## Top3alpha – DNA topoisomerase 3-alpha in Drosophila melanogaster

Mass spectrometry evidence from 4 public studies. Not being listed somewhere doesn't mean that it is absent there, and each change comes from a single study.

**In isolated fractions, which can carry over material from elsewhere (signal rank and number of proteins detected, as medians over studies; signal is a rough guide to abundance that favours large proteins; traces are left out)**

- Kc167 cells, nucleus | rank 740 of 3600 (1 study)

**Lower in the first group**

- dissected guts of adult male Drosophila melanogaster | P. entomophila infection (6 h) vs uninfected | 1.6x (n=5)
- dissected guts of adult female Drosophila melanogaster | P. entomophila infection (16 h) vs uninfected | 1.8x (n=5)

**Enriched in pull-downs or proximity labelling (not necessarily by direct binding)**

- anti-GFP pull-downs from ovaries of transgenic Drosophila melanogaster flies | Hrp48-GFP pull-down vs GFP alone | quantified only in Hrp48 (n=3)
- anti-FLAG pull-downs from Drosophila melanogaster ovaries | H2A.Z-FlagHA pull-down vs control pull-down | quantified only in H2A.Z bait (n=3)